**Chaetomium thermophilum CTHT_0004420 (Acetyl-coenzyme A synthetase) [G0RZW2]**

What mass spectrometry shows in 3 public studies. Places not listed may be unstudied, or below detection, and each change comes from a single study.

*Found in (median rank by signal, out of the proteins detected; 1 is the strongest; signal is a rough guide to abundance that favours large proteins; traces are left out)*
* mycelium	#220 of 3700 (1 study)
* cultured cells	#650 of 5000 (1 study)

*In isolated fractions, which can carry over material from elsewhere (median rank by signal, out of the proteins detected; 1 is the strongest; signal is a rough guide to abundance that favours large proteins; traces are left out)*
* cultured cells, high-molecular-weight SEC fractions	#790 of 3000 (1 study)